Homo sapiens BCHE (Cholinesterase) [P06276]

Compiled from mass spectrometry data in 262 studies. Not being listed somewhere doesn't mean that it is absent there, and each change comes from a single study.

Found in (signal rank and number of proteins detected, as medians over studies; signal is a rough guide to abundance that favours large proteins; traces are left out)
• IVF culture medium	#52 of 88 (1 study)
• exhaled breath condensate	#92 of 270 (1 study)
• surgical drain fluid	#290 of 1700 (1 study)
• lymph node perfusate	#290 of 1500 (1 study)
• drain fluid	#310 of 1500 (1 study)
• exhaled breath condensate (Homo sapiens with Mycobacterium tuberculosis)	#140 of 240 (1 study)
• blood serum	#180 of 400 (21 studies, middle half 160 to 200)
• synovial fluid	#200 of 490 (1 study)
• blood plasma	#180 of 370 (49 studies, middle half 160 to 200)
• A673 cells	#820 of 6300 (1 study)
• follicular fluid	#330 of 980 (1 study)
• wound fluid	#310 of 750 (1 study)
• gingival crevicular fluid (Homo sapiens with microbial community)	#680 of 2500 (1 study)
• vitreous humor	#350 of 640 (1 study)
• blastocyst	#1100 of 5800 (1 study)
• dermal interstitial fluid	#320 of 480 (1 study)
• cardiac microtissues	#800 of 2800 (1 study)
• cerebrospinal fluid	#500 of 1100 (12 studies, middle half 450 to 610)
• UM-UC-3 cells	#870 of 3100 (1 study)
• aqueous humor	#540 of 1100 (3 studies, 500 to 550)
• RD cells (Homo sapiens with Enterovirus A71)	#850 of 2600 (1 study)
• BE(2)-C cells	#1500 of 7400 (1 study)
• high-grade glioma	#1200 of 4600 (1 study)
• bronchoalveolar lavage fluid	#830 of 1900 (2 studies, 430 to 1200)
• germinal vesicle oocytes	#1600 of 6000 (1 study)
• LNCaP cells	#1400 of 5000 (4 studies, 1200 to 2500)
• blood	#650 of 950 (1 study)
• mural thrombus	#900 of 1700 (1 study)
• retina	#1400 of 4100 (2 studies, 1300 to 1600)
• breast	#1900 of 7300 (1 study)
• 2-cell embryo	#1800 of 6100 (1 study)
• WM239A cells	#1900 of 7200 (1 study)
• MO3.13 cells	#1000 of 2000 (3 studies, 760 to 1100)
• amniotic fluid	#970 of 1800 (1 study)
• diffuse intrinsic pontine glioma cells	#1400 of 3300 (1 study)
• aortic valve	#1500 of 3800 (1 study)
• vertebra	#1900 of 5700 (1 study)
• DU145 cells	#2000 of 6200 (2 studies, 1900 to 2100)
• intermediate monocytes	#1700 of 4100 (1 study)
• SK-N-BE(2) cells	#2400 of 7600 (1 study)
• OMM2.3 cells	#1600 of 3300 (1 study)
• differentiated neural progenitor cells	#2100 of 5900 (1 study)
• cardiac organoids	#2000 of 5200 (2 studies, 1800 to 2200)
• carotid atherosclerotic plaque	#1900 of 4400 (1 study)
• semen	#1200 of 1800 (1 study)
• pelvis bone marrow	#2200 of 5500 (1 study)
• KCNR cells	#2900 of 8700 (1 study)
• GSC456 glioblastoma stem cells	#2600 of 7000 (1 study)
• brain	#2500 of 6300 (1 study)
• melanoma cells	#2800 of 7400 (1 study)
• RD cells	#2800 of 7700 (2 studies, 670 to 5000)
• 1BR3-hTERT cells	#2900 of 7400 (1 study)
• glioma stem cells	#3100 of 8500 (2 studies, 1800 to 4500)
• SK-N-BE(2)-C cells	#2400 of 4700 (1 study)
• sonicate fluid	#1800 of 2700 (1 study)
• stem cell-derived cardiomyocyte aggregates	#2200 of 4000 (1 study)
• Mast97 cells	#3300 of 8700 (1 study)
• MEL202 R625G-DEG cells	#3200 of 7900 (1 study)
• RH36 cells	#2400 of 4300 (1 study)
• iPSC-derived astrocytes	#2900 of 6100 (2 studies, 2000 to 3900)
• pelvis	#2800 of 5400 (1 study)
• skin	#2500 of 4200 (2 studies, 2400 to 2600)
• MAST109 cells	#3700 of 8700 (1 study)
• glioblastoma	#3200 of 6400 (3 studies, 2300 to 6700)
• cerebral organoids	#3300 of 6500 (2 studies, 2200 to 4400)
• liver	#3000 of 5400 (8 studies, middle half 2400 to 3400)
• skull	#2900 of 5100 (1 study)
• skeletal muscle	#3000 of 5100 (1 study)
• hepatocytes	#2900 of 4500 (1 study)
• A549-ACE2 cells	#3500 of 6300 (1 study)
• SK-MEL-28 cells	#4700 of 11000 (1 study)
• HPNE cells	#3200 of 4900 (1 study)
• EA.hy926 cells	#4000 of 7900 (2 studies, 3000 to 5100)
• iPSC-derived neural cells	#4100 of 8300 (1 study)
• SK-MEL-2 cells	#4100 of 8000 (1 study)
• ES-2 cells	#3200 of 4800 (1 study)
• metastatic pancreatic ductal adenocarcinoma tumor	#3900 of 7000 (1 study)
• iPSC-derived neurons	#4300 of 8100 (3 studies, 3500 to 4500)
• SH-SY5Y cells	#4000 of 7100 (3 studies, 2800 to 5400)
• iPSC-derived endothelial cells	#3900 of 6700 (1 study)
• medulloblastoma	#4100 of 7200 (1 study)
• HAP1 cells	#4200 of 7300 (4 studies, 3600 to 5000)
• KM12C cells	#4100 of 6800 (1 study)
• 1321N1 cells	#5300 of 11000 (1 study)
• A549-ACE2 cells (Homo sapiens with Severe acute respiratory syndrome coronavirus 2)	#4100 of 6300 (1 study)
• thoracic aorta	#4300 of 6800 (1 study)
• HUVEC	#4000 of 6000 (1 study)
• MelJuSo cells	#4300 of 6700 (1 study)
• midbrain organoids	#4200 of 6300 (1 study)
• lentoid bodies	#5000 of 8700 (1 study)
• induced neurons	#4400 of 6700 (2 studies, 3700 to 5100)
• left ventricle	#4400 of 6700 (2 studies, 4000 to 4800)
• choroid plexus organoids	#4300 of 6300 (1 study)
• iPSC-derived dopaminergic neurons	#5400 of 8800 (1 study)
• mobilized peripheral blood CD34+ cells	#5200 of 8300 (1 study)
• TT cells	#5200 of 8100 (1 study)
• ovarian tumor	#5500 of 8900 (1 study)
• induced pluripotent stem cells	#5300 of 8000 (2 studies, 5200 to 5500)
• Ewing sarcoma cells	#5100 of 7300 (1 study)
• aortic endothelial cells	#5700 of 8600 (1 study)
• Merkel cell carcinoma xenograft tumor (Homo sapiens with Mus musculus)	#7300 of 11000 (1 study)

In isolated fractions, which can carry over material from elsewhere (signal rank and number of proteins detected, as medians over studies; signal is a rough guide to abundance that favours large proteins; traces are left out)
• SH-SY5Y cells, cell surface	#33 of 2300 (1 study)
• HEK293T cells, microsomes	#210 of 6400 (1 study)
• LNCaP cells, extracellular vesicles	#220 of 3800 (1 study)
• blood serum, depleted of abundant proteins	#100 of 680 (10 studies, middle half 78 to 120)
• blood plasma, depleted of abundant proteins	#100 of 650 (25 studies, middle half 94 to 130)
• blood plasma, perchloric acid-soluble fraction	#120 of 660 (1 study)
• primary NK cells, extracellular vesicles	#200 of 1700 (1 study)
• blood plasma, depleted of abundant proteins (Homo sapiens with Salmonella enterica)	#96 of 350 (1 study)
• monocyte-derived macrophages, culture medium	#160 of 930 (1 study)
• NCI-H2081 cells, culture medium	#220 of 1400 (1 study)
• glioblastoma cells, culture medium	#330 of 2300 (1 study)
• OMM2.5 cells, extracellular vesicles	#310 of 1600 (1 study)
• PANC-1 cells, culture medium	#280 of 1200 (1 study)
• cerebrospinal fluid, extracellular vesicles	#310 of 1300 (1 study)
• RPMI 8226 cells, cell surface	#600 of 3400 (1 study)
• SK-N-BE(2)-C cells, plasma membrane	#750 of 4900 (1 study)
• iPSC-derived astrocytes, culture medium	#650 of 3100 (1 study)
• retina, RIPA buffer extract	#790 of 4600 (1 study)
• retina, lysis buffer extract	#1200 of 4400 (1 study)

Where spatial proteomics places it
• nucleus (UniProt gives secreted)	NCI-H727 cells

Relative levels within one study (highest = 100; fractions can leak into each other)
• skin cancer cell lines 100, biliary tract cancer cell lines 74, autonomic ganglia cancer cell lines 57, pleura cancer cell lines 56, down to large intestine cancer cell lines 14
• CCRF-SB cells 100, HPB-ALL cells 61, Kasumi-10 cells 37, KARPAS-45 cells 35, down to COG-LL-394h cells 3
• SK-N-AS cells 100, CAL-33 cells 83, Jurkat cells 52, HEK293T cells 39
• SK-MEL-2 cells 100, SK-MEL-147 cells 25, Jurkat cells 13, LPS141 cells 10
• fractions of blood plasma: depleted of abundant proteins 100, whole 40, extracellular vesicles 35
• fractions of HEK293T cells: whole 100, microsomes 87, REEP5-positive ER membrane vesicles 19

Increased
• human 22Rv1 prostate cancer cells vs human RWPE-1 benign prostate epithelial cells | 22Rv1 prostate cancer cells vs benign RWPE-1 cells, both in MEM | quantified only in 22Rv1 (n=3)
• amniotic fluid supernatant from human fetal pregnancies | myelomeningocele vs healthy fetuses | 1.7-fold (n=18)
• human ASC/TERT1 adipose-derived mesenchymal stem cells carrying an empty vector | osteogenic induction for 14 days vs growth medium (day 0), mock control cells | 6.9-fold (n=3)
• blood plasma of children | MIS-C fully recovered vs MIS-C acute stage | 2.2-fold (n=8)
• serum from human adults depleted of abundant proteins | 4 months after COVID-19 vs acute phase | 1.6-fold (n=16)
• serum from mothers in a mother-infant cohort | 3 months postpartum vs third trimester of pregnancy | 1.9-fold (n=22)
• human cerebral organoids derived from stem cells | day 25 vs day 0 of differentiation | 1.5-fold (n=4)
• human cerebral organoids derived from stem cells | day 43 vs day 0 of differentiation | 1.8-fold (n=4)
• human cerebral organoids derived from stem cells | day 70 vs day 0 of differentiation | 1.9-fold (n=4)
• human cerebral organoids derived from stem cells | day 120 vs day 0 of differentiation | 1.8-fold (n=4)
• cerebrospinal fluid from human patients | subarachnoid hemorrhage vs control | 2.6-fold (n=4)
• human EW-22 Ewing sarcoma cells with doxycycline-inducible EWSR1-FLI1 shRNA | doxycycline-induced EWSR1-FLI1 knockdown vs untreated | 2.1-fold (n=3)
• patient-derived GNS166 glioma stem cells | 5 µM DDI199 (48 h) vs untreated | 3.8-fold (n=3)
• patient-derived GNS166 glioma stem cells cultured as adherent neural stem cell cultures | 5 µM FRB44 vs untreated | 4.6-fold (n=4)
• patient-derived GNS166 glioma stem cells cultured as adherent neural stem cell cultures | 5 µM FRB56 vs untreated | 3.6-fold (n=4)
• human HEK293 cells | ATP5F1B knockout vs wild type | quantified only in ATP5F1B KO (n=3)
• human HEK293T cells | chronic heat stress 39 °C for 4 days vs 37 °C, wild type | 1.9-fold (n=3)
• H9 human embryonic stem cells differentiating into induced neurons by NGN2 induction | day 4 vs day 0 of neuronal differentiation | 1.4-fold (n=2)
• H9 human embryonic stem cells differentiating into induced neurons by NGN2 induction | day 6 vs day 0 of neuronal differentiation | 1.3-fold (n=2)
• H9 human embryonic stem cells differentiating into induced neurons by NGN2 induction | day 8 vs day 0 of neuronal differentiation | 1.6-fold (n=2)
• H9 human embryonic stem cells differentiating into induced neurons by NGN2 induction | day 10 vs day 0 of neuronal differentiation | 1.7-fold (n=2)
• H9 human embryonic stem cells differentiating into induced neurons by NGN2 induction | day 12 vs day 0 of neuronal differentiation | 1.7-fold (n=2)
• human iPSC-derived cells carrying doxycycline-inducible NGN2, cultured feeder-free | day 7 of neuronal induction vs undifferentiated iPSCs | 1.9-fold (n=3)
• human iPSC-derived cells carrying doxycycline-inducible NGN2, cultured feeder-free | day 14 of neuronal induction vs undifferentiated iPSCs | 1.8-fold (n=3)
• human KOLF2.1J iPSCs differentiated into neurons in culture | day 3 of neuronal differentiation vs undifferentiated iPSCs | 2.3-fold (n=5)
• human LX2 hepatic stellate cells | A-83-01 vs no inhibitor, both with TGFb | 1.9-fold (n=3)
• conditioned medium of human MIA PaCa-2 cells | MMP15 siRNA vs control siRNA | 1.6-fold (n=3)
• human ReNcell neural stem cells differentiated into neurons | day 8 vs day 0 of neuronal induction, 2D culture | 2.5-fold (n=2)
• human ReNcell neural stem cells differentiated into neurons | day 18 vs day 0 of neuronal induction, 2D culture | 2-fold (n=2)
• human SH-SY5Y neuroblastoma cells | retinoic acid in 10% FBS for 6 days vs undifferentiated | 1.5-fold (n=3)
• human SH-SY5Y neuroblastoma cells | retinoic acid in 3% FBS for 6 days vs undifferentiated | 1.5-fold (n=3)
• urine of people in living kidney transplantation | recipients 4 weeks after transplantation vs donors before transplantation | 1.7-fold (n=23)
• tissue-engineered human veins | reconditioning with whole blood vs decellularized | 2.1-fold (n=15)
• secreted proteins in culture medium of human WI-26 fibroblasts | GRASP55 knockout vs wild type | 3.8-fold (n=4)

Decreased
• human A549-ACE2 cells | SARS-CoV-2 infection (24 h) vs uninfected | 1.4-fold (n=2)
• blood plasma of infants | biliary atresia vs healthy controls | 2-fold (n=9)
• blood plasma of children | MIS-C acute stage vs febrile viral infection | 2.2-fold (n=16)
• serum from human adults | ARDS vs healthy controls | 2.7-fold (n=5)
• surgically resected breast tissue from patients with triple-negative breast cancer | triple-negative breast tumor vs matched adjacent non-tumor tissue | 5.3-fold (n=9)
• NP-40-soluble fraction of human IMR90 lung fibroblasts | replicative senescent vs proliferative | quantified only in Proliferative (n=4)
• NP-40-soluble fraction of human IMR90 lung fibroblasts | replicative senescent vs proliferative, both ATP-supplemented | quantified only in Proliferative ATP (n=4)
• proliferative early-passage human IMR90 lung fibroblasts | Inflachromene (5 days) vs untreated | 3.2-fold (n=3)
• small extracellular vesicles from the supernatant of human iPSC-derived astrocytes | TNFα and IL-1β stimulation (14 days) vs unstimulated | 2.6-fold (n=5)
• human Ff-I01 iPSCs differentiated into hepatocyte-like cells in 2D culture | day 7 of differentiation vs day 0 iPSCs | 2.9-fold (n=3)
• liver tissue from patients with hepatocellular carcinoma | hepatocellular carcinoma tumor vs adjacent non-tumor tissue | 2.5-fold (n=124)
• human LNCaP cells grown in charcoal-stripped serum medium | 10 nM R1881 vs ethanol vehicle | quantified only in vehicle (n=3)
• human LNCaP cells | compound T (48 h) vs DMSO | 2.4-fold (n=3)
• human LX2 hepatic stellate cells | TGFb vs serum-free medium alone | 1.7-fold (n=3)
• human MD55A3 melanoma cells | IFNγ (250 U/ml, 48 h) vs untreated | quantified only in Untreated (n=2)
• human MDA-MB-231 breast cancer cells | palbociclib (7 days) vs DMSO, in serum-containing medium | 1.5-fold (n=2)
• human MDA-MB-231 breast cancer cells | palbociclib (7 days) vs DMSO, serum-free medium for the last 24 h | 1.7-fold (n=3)
• serum-free culture medium of human MDA-MB-231 breast cancer cells | palbociclib (7 days) vs DMSO | 2.2-fold (n=3)
• human MO3.13 oligodendroglial cell line | PMA vs untreated | 1.6-fold (n=3)
• human RD embryonal rhabdomyosarcoma cells | STAU1 knockdown vs control | 3.7-fold (n=3)
• human SH-SY5Y neuroblastoma cells | differentiated vs undifferentiated, wild type | 3.5-fold (n=3)
• human SH-SY5Y neuroblastoma cells | heterozygous USP7 knockout vs wild type, undifferentiated | 1.6-fold (n=3)
• human SH-SY5Y neuroblastoma cells | FT671 vs DMSO, undifferentiated | 1.9-fold (n=3)
• skin tape strips from adults with moderate-to-severe atopic dermatitis, abrocitinib arm | abrocitinib 4 weeks vs before treatment, lesional skin | 3.9-fold (n=11)
• human U251 glioblastoma cells under continuous temozolomide treatment | temozolomide for 21 days vs untreated | 1.9-fold (n=5)

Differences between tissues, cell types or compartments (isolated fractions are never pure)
• Homo sapiens ascites | EV-rich SEC fraction vs bulk protein SEC fraction | 13-fold lower (n=12)
• Homo sapiens cerebrospinal fluid | extracellular vesicles vs input CSF | 2.9-fold higher (n=2, technical repeats)
• Homo sapiens | skull vs vertebra | 1.5-fold lower (n=15)

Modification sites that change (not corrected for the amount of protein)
• K595 acetylation (P06276): human HAP1 cells | MS-275 (3 µM, 24 h) vs untreated | 1.4-fold higher (n=3)
• K595 acetylation (P06276): human HAP1 cells | HDAC3 knockout with catalytically inactive HDAC3 vs wild type | 1.5-fold higher (n=3)